Title: dnaN, Beta sliding clamp, Escherichia coli

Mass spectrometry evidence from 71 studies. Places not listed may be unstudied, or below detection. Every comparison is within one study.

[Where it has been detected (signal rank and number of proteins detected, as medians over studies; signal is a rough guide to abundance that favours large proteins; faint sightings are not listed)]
- cultured cells (Escherichia coli with Escherichia virus T7) — #520 of 2700 (1 study)
- cultured cells (Escherichia coli with Piromyces finnis) — #490 of 1600 (1 study)
- cultured cells (Escherichia coli with Escherichia phage hildybeyeler) — #670 of 2400 (1 study)
- cultured cells — #610 of 1700 (62 studies, middle half 520 to 730)
- biofilm — #700 of 2100 (2 studies, 620 to 780)
- cultured cells (Escherichia coli with Eggerthella lenta) — #570 of 1300 (1 study)
- adhered cells — #560 of 1000 (1 study)
- SNU-C5 cells (Homo sapiens with Escherichia coli) — #6200 of 9100 (1 study)

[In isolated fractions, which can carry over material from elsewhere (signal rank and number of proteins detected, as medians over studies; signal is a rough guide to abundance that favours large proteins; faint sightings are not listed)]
- cultured cells, soluble high molecular weight fraction — #290 of 1800 (1 study)
- culture medium (Escherichia phage lambda with Escherichia coli) — #280 of 1500 (1 study)

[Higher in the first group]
- 90 min outgrowth vs stationary phase (0 min) [Escherichia coli K-12 cells growing in LB]: 1.8x (n=2)
- 5x rnpA49 amplification vs rnpA49 parent, both at 30 C [Escherichia coli K-12 MG1655 cultures]: 2.9x (n=2)
- 5x rnpA49 amplification vs rnpA49 parent, both at 40 C [Escherichia coli K-12 MG1655 cultures]: 2.7x (n=2)
- tusA deletion vs wild type [Escherichia coli BW25113 cells grown anaerobically in LB with nitrate]: 1.6x (n=3)
- mnmA deletion vs wild type [Escherichia coli BW25113 cells grown anaerobically in LB with nitrate]: 1.6x (n=3)
- EPEC-1 TirAA infection (2 h) vs uninfected [human SNU-C5 colorectal cancer cells]: 18x (n=2)

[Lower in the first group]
- recA deletion vs wild type, both treated with ciprofloxacin [Escherichia coli clinical isolate FI14 cultures in LB medium]: 1.7x (n=6)

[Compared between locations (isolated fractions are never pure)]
- Tris/Triton X-100-soluble fraction vs Tris-soluble fraction [Escherichia coli K-12 MG1655 cells grown in LB to early stationary phase]: quantified only in Tris-soluble (n=3)